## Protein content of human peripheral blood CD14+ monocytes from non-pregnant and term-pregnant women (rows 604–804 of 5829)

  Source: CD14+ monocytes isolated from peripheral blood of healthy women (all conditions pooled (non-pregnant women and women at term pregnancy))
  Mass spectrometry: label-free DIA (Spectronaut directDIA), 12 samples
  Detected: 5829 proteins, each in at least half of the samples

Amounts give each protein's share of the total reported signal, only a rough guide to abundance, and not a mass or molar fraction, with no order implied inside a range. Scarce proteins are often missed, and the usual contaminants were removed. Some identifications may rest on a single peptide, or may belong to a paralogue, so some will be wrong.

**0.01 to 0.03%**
ACAA2 (3-ketoacyl-CoA thiolase, mitochondrial) [P42765]; ACADM (Medium-chain specific acyl-CoA dehydrogenase, mitochondrial) [P11310]; ADAM10 (Disintegrin and metalloproteinase domain-containing protein 10) [O14672]; ADGRE5 (Adhesion G protein-coupled receptor E5) [P48960]; ADSS2 (Adenylosuccinate synthetase isozyme 2) [P30520]; AKR7A2 (Aflatoxin B1 aldehyde reductase member 2) [O43488]; AKT1 (RAC-alpha serine/threonine-protein kinase) [P31749]; ANPEP (Aminopeptidase N) [P15144]; AP1G1 (AP-1 complex subunit gamma-1) [O43747]; APAF1 (Apoptotic protease-activating factor 1) [O14727]; APEH (Acylamino-acid-releasing enzyme) [P13798]; API5 (Apoptosis inhibitor 5) [Q9BZZ5]; APOBR (Apolipoprotein B receptor) [Q0VD83]; ARCN1 (Coatomer subunit delta) [P48444]; ARHGAP1 (Rho GTPase-activating protein 1) [Q07960]; ARHGAP4 (Rho GTPase-activating protein 4) [P98171]; ARHGEF2 (Rho guanine nucleotide exchange factor 2) [Q92974]; ARL6IP5 (PRA1 family protein 3) [O75915]; ARL8A (ADP-ribosylation factor-like protein 8A) [Q96BM9]; ARRB2 (Beta-arrestin-2) [P32121]; ATP2A2 (Sarcoplasmic/endoplasmic reticulum calcium ATPase 2) [P16615]; ATP5F1C (ATP synthase F(1) complex subunit gamma, mitochondrial) [P36542]; ATP5ME (ATP synthase F(0) complex subunit e, mitochondrial) [P56385]; ATP5MF (ATP synthase F(0) complex subunit f, mitochondrial) [P56134]; ATP6V1C1 (V-type proton ATPase subunit C 1) [P21283]; ATP6V1E1 (V-type proton ATPase subunit E 1) [P36543]; BASP1 (Brain acid soluble protein 1) [P80723]; BAX (Apoptosis regulator BAX) [Q07812]; BCAP31 (B-cell receptor-associated protein 31) [P51572]; BIN2 (Bridging integrator 2) [Q9UBW5].
C1QBP (Complement component 1 Q subcomponent-binding protein, mitochondrial) [Q07021]; CAB39 (Calcium-binding protein 39) [Q9Y376]; CBR1 (Carbonyl reductase [NADPH] 1) [P16152]; CCAR2 (Cell cycle and apoptosis regulator protein 2) [Q8N163]; CCT5 (T-complex protein 1 subunit epsilon) [P48643]; CD74 (HLA class II histocompatibility antigen gamma chain) [P04233]; CDC37 (Hsp90 co-chaperone Cdc37) [Q16543]; COPG1 (Coatomer subunit gamma-1) [Q9Y678]; CORO7-PAM16 (Coronin) [A0A0A6YYL4]; COX5A (Cytochrome c oxidase subunit 5A, mitochondrial) [P20674]; CPNE3 (Copine-3) [O75131]; CTSH (Pro-cathepsin H) [P09668]; CYC1 (Cytochrome c1, heme protein, mitochondrial) [P08574]; CYFIP1 (Cytoplasmic FMR1-interacting protein 1) [Q7L576]; DCTN1 (Dynactin subunit 1) [E7EX90]; DDX1 (ATP-dependent RNA helicase DDX1) [Q92499]; DNAJC8 (DnaJ homolog subfamily C member 8) [O75937]; DNM1L (Dynamin-1-like protein) [O00429]; DPP3 (Dipeptidyl peptidase 3) [Q9NY33]; EEA1 (Early endosome antigen 1) [Q15075]; EIF2S1 (Eukaryotic translation initiation factor 2 subunit 1) [P05198]; EIF2S3 (Eukaryotic translation initiation factor 2 subunit 3) [P41091]; EIF3H (Eukaryotic translation initiation factor 3 subunit H) [O15372]; EIF4A3 (Eukaryotic initiation factor 4A-III) [P38919]; EIF4G1 (Eukaryotic translation initiation factor 4 gamma 1) [E7EUU4]; ERH (Enhancer of rudimentary homolog) [P84090]; ERLIN2 (Erlin-2) [O94905]; ETFA (Electron transfer flavoprotein subunit alpha, mitochondrial) [P13804]; ETFB (Electron transfer flavoprotein subunit beta) [P38117]; EWSR1 (RNA-binding protein EWS) [Q01844].
FAH (Fumarylacetoacetase) [P16930]; FASN (Fatty acid synthase) [P49327]; FEN1 (Flap endonuclease 1) [P39748]; FGB (Fibrinogen beta chain) [P02675]; FGR (Tyrosine-protein kinase Fgr) [P09769]; FKBP15 (FK506-binding protein 15) [Q5T1M5]; FTH1 (Ferritin heavy chain) [P02794]; GAA (Lysosomal alpha-glucosidase) [P10253]; GART (Trifunctional purine biosynthetic protein adenosine-3) [P22102]; GBP2 (Guanylate-binding protein 2) [P32456]; GGH (Gamma-glutamyl hydrolase) [Q92820]; GIMAP4 (GTPase IMAP family member 4) [Q9NUV9]; GLG1 (Golgi apparatus protein 1) [Q92896]; GLO1 (Lactoylglutathione lyase) [Q04760]; GLOD4 (Glyoxalase domain-containing protein 4) [Q9HC38]; GLRX3 (Glutaredoxin-3) [O76003]; GRK2 (Beta-adrenergic receptor kinase 1) [P25098]; GUSB (Beta-glucuronidase) [P08236]; H2BC20P/H2BC19P (Putative histone H2B type 2-C) [Q6DN03]; HARS1 (Histidine--tRNA ligase, cytoplasmic) [P12081]; HNRNPAB (Heterogeneous nuclear ribonucleoprotein A/B) [D6R9P3]; HSD17B11 (Estradiol 17-beta-dehydrogenase 11) [Q8NBQ5]; HUWE1 (E3 ubiquitin-protein ligase HUWE1) [Q7Z6Z7]; IFI30 (Gamma-interferon-inducible lysosomal thiol reductase) [P13284]; IMPDH2 (Inosine-5'-monophosphate dehydrogenase 2) [P12268]; IPO5 (Importin-5) [O00410]; KCNAB2 (Voltage-gated potassium channel subunit beta-2) [Q13303]; KPNA6 (Importin subunit alpha-7) [O60684]; LONP1 (Lon protease homolog, mitochondrial) [K7EJE8]; LRRFIP1 (Leucine-rich repeat flightless-interacting protein 1) [Q32MZ4].
MAN2B1 (Lysosomal alpha-mannosidase) [O00754]; MAP2K1 (Dual specificity mitogen-activated protein kinase kinase 1) [Q02750]; MAP3K5 (Mitogen-activated protein kinase kinase kinase 5) [Q99683]; MAPK14 (Mitogen-activated protein kinase 14) [Q16539]; MAPK3 (Mitogen-activated protein kinase 3) [P27361]; MATR3 (Matrin-3) [A8MXP9]; ME2 (NAD-dependent malic enzyme, mitochondrial) [P23368]; MYH14 (Myosin-14) [Q7Z406]; MYO18A (Unconventional myosin-XVIIIa) [Q92614]; NANS (N-acetylneuraminate-9-phosphate synthase) [Q9NR45]; NAPRT (Nicotinate phosphoribosyltransferase) [Q6XQN6]; NBEAL2 (Neurobeachin-like protein 2) [Q6ZNJ1]; NDUFS1 (NADH-ubiquinone oxidoreductase 75 kDa subunit, mitochondrial) [P28331]; NUDC (Nuclear migration protein nudC) [Q9Y266]; OGFR (Opioid growth factor receptor) [Q9NZT2]; OLA1 (Obg-like ATPase 1) [Q9NTK5]; PACSIN2 (Protein kinase C and casein kinase substrate in neurons protein 2) [Q9UNF0]; PADI2 (Protein-arginine deiminase type-2) [Q9Y2J8]; PADI4 (Protein-arginine deiminase type-4) [Q9UM07]; PAFAH1B1 (Platelet-activating factor acetylhydrolase IB subunit beta) [P43034]; PAICS (Bifunctional phosphoribosylaminoimidazole carboxylase/phosphoribosylaminoimidazole succinocarboxamide synthetase) [P22234]; PAK2 (Serine/threonine-protein kinase PAK 2) [Q13177]; PARP1 (Poly [ADP-ribose] polymerase 1) [P09874]; PCMT1 (Protein-L-isoaspartate(D-aspartate) O-methyltransferase) [P22061]; PCNA (Proliferating cell nuclear antigen) [P12004]; PDXK (Pyridoxal kinase) [O00764]; PEPD (Xaa-Pro dipeptidase) [P12955]; PLCB2 (1-phosphatidylinositol 4,5-bisphosphate phosphodiesterase beta-2) [Q00722]; PLCG2 (1-phosphatidylinositol 4,5-bisphosphate phosphodiesterase gamma-2) [P16885]; PLPBP (Pyridoxal phosphate homeostasis protein) [O94903].
PPBP (Platelet basic protein) [P02775]; PREP (Prolyl endopeptidase) [P48147]; PRKCB (Protein kinase C beta type) [P05771]; PSMB2 (Proteasome subunit beta type-2) [P49721]; PSMB4 (Proteasome subunit beta type-4) [P28070]; PSMB9 (Proteasome subunit beta type-9) [P28065]; PSMC2 (26S proteasome regulatory subunit 7) [P35998]; PSMD1 (26S proteasome non-ATPase regulatory subunit 1) [Q99460]; PSMD12 (26S proteasome non-ATPase regulatory subunit 12) [O00232]; PSMD13 (26S proteasome non-ATPase regulatory subunit 13) [Q9UNM6]; PSMD14 (26S proteasome non-ATPase regulatory subunit 14) [O00487]; PSMD6 (26S proteasome non-ATPase regulatory subunit 6) [Q15008]; PTK2B (Protein-tyrosine kinase 2-beta) [Q14289]; PTPA (Serine/threonine-protein phosphatase 2A activator) [Q15257]; QARS1 (Glutamine--tRNA ligase) [P47897]; RAB21 (Ras-related protein Rab-21) [Q9UL25]; RAB2A (Ras-related protein Rab-2A) [P61019]; RARS1 (Arginine--tRNA ligase, cytoplasmic) [P54136]; RBBP4 (Histone-binding protein RBBP4) [Q09028]; RCSD1 (CapZ-interacting protein) [Q6JBY9]; RPL15 (Large ribosomal subunit protein eL15) [P61313]; RPL18 (Large ribosomal subunit protein eL18) [Q07020]; RPL22 (Large ribosomal subunit protein eL22) [P35268]; RPS12 (Small ribosomal subunit protein eS12) [P25398]; RPS21 (Small ribosomal subunit protein eS21) [P63220]; RPS25 (Small ribosomal subunit protein eS25) [P62851]; RPS3A (Small ribosomal subunit protein eS1) [P61247]; RPS6KA3 (Ribosomal protein S6 kinase alpha-3) [P51812]; RPS8 (Small ribosomal subunit protein eS8) [P62241]; RRBP1 (Ribosome-binding protein 1) [Q9P2E9].
RTCB (RNA-splicing ligase RtcB homolog) [Q9Y3I0]; RUVBL1 (RuvB-like 1) [Q9Y265]; RUVBL2 (RuvB-like 2) [Q9Y230]; S100A11 (Protein S100-A11) [P31949]; S100A12 (Protein S100-A12) [P80511]; SARS1 (Serine--tRNA ligase, cytoplasmic) [P49591]; SDHB (Succinate dehydrogenase [ubiquinone] iron-sulfur subunit, mitochondrial) [P21912]; SEC11A (Signal peptidase complex catalytic subunit SEC11A) [P67812]; SEPTIN7 (Septin-7) [Q16181]; SF1 (Splicing factor 1) [Q15637]; SH3BP1 (SH3 domain-binding protein 1) [Q9Y3L3]; SH3KBP1 (SH3 domain-containing kinase-binding protein 1) [Q96B97]; SHMT2 (Serine hydroxymethyltransferase, mitochondrial) [P34897]; SKAP2 (Src kinase-associated phosphoprotein 2) [O75563]; SLC25A11 (Mitochondrial 2-oxoglutarate/malate carrier protein) [Q02978]; SMARCC2 (SWI/SNF complex subunit SMARCC2) [Q8TAQ2]; SNRNP70 (U1 small nuclear ribonucleoprotein 70 kDa) [P08621]; SNRPD1 (Small nuclear ribonucleoprotein Sm D1) [P62314]; SNRPE (Small nuclear ribonucleoprotein E) [P62304]; SNX27 (Sorting nexin-27) [Q96L92]; SORL1 (Sortilin-related receptor) [Q92673]; SPTLC1 (Serine palmitoyltransferase 1) [O15269]; SRP9 (Signal recognition particle 9 kDa protein) [P49458]; SSR1 (Translocon-associated protein subunit alpha) [P43307]; SSRP1 (FACT complex subunit SSRP1) [Q08945]; STAT3 (Signal transducer and activator of transcription 3) [P40763]; STAT5A (Signal transducer and activator of transcription 5A) [P42229]; STING1 (Stimulator of interferon genes protein) [Q86WV6]; STK10 (Serine/threonine-protein kinase 10) [O94804]; STX7 (Syntaxin-7) [O15400].
TAF15 (TATA-binding protein-associated factor 2N) [Q92804]; TARS1 (Threonine--tRNA ligase 1, cytoplasmic) [P26639]; TBXAS1 (Thromboxane-A synthase) [Q53F23]; TCIRG1 (V-type proton ATPase 116 kDa subunit a 3) [Q13488]; TCP1 (T-complex protein 1 subunit alpha) [P17987]; TOR1AIP1 (Torsin-1A-interacting protein 1) [Q5JTV8]; TRIM28 (Transcription intermediary factor 1-beta) [Q13263]; TSN (Translin) [Q15631]; TXNRD1 (Thioredoxin reductase 1, cytoplasmic) [Q16881]; U2AF2 (Splicing factor U2AF 65 kDa subunit) [P26368]; UBA6 (Ubiquitin-like modifier-activating enzyme 6) [A0AVT1]; UBR4 (E3 ubiquitin-protein ligase UBR4) [Q5T4S7]; UQCRFS1 (Cytochrome b-c1 complex subunit Rieske, mitochondrial) [P47985]; USP14 (Ubiquitin carboxyl-terminal hydrolase 14) [P54578]; VAPA (Vesicle-associated membrane protein-associated protein A) [Q9P0L0]; VAV1 (Proto-oncogene vav) [P15498]; VCAN (Versican core protein) [P13611]; VPS26A (Vacuolar protein sorting-associated protein 26A) [O75436]; WAS (Actin nucleation-promoting factor WAS) [P42768]; XPNPEP1 (Xaa-Pro aminopeptidase 1) [Q9NQW7]; ZDHHC13 (Palmitoyltransferase ZDHHC13) [Q8IUH4].